# Homo sapiens KIRREL2 – Kin of IRRE-like protein 2

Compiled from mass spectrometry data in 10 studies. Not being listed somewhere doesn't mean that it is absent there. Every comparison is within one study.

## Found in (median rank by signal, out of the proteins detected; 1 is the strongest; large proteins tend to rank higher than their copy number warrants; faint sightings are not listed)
- hCMEC/D3 cells  rank 840 of 3200 (1 study)
- urine  rank 1200 of 2000 (1 study)
- COR-L24 cells  rank 3100 of 8500 (1 study)
- RC-K8 cells  rank 5200 of 7800 (1 study)
- D283 Med cells  rank 6500 of 9600 (1 study)

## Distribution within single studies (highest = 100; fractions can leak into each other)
- CCRF-HSB-2 cells 100, A3 cells 81, CCRF-CEM cells 77, P30-OHKUBO cells 74, down to 380 cells 7
- COR-L24 cells 100, TT cells 11, KYSE-270 cells 9, SU.86.86 cells 7
- fractions of neural stem cells: nucleus 100, whole 40, cytosol 35

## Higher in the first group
- human KOLF2.1J iPSCs differentiated into neurons in culture | day 3 of neuronal differentiation vs undifferentiated iPSCs | 12× (n=5)
- human KOLF2.1J iPSCs differentiated into neurons in culture | day 7 of neuronal differentiation vs undifferentiated iPSCs | 24× (n=5)
- human KOLF2.1J iPSCs differentiated into neurons in culture | day 10 of neuronal differentiation vs undifferentiated iPSCs | 17× (n=5)
- human KOLF2.1J iPSCs differentiated into neurons in culture | day 14 of neuronal differentiation vs undifferentiated iPSCs | 11× (n=5); this study has 2 more such comparisons

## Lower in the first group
- human hiPSC-derived Ngn2-induced neurons vs human hiPSCs | Ngn2-induced neurons (18 days) vs hiPSCs | 18× (n=2)
- day-12 induced neurons derived from human H9 embryonic stem cells | ATG12 knockout vs wild type | 1.3× (n=3)

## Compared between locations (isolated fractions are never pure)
- human neural stem cells | nucleus vs whole cell input | 2.3× higher (n=4)
- human neural stem cells | nucleus vs cytosol | 2.4× higher (n=4)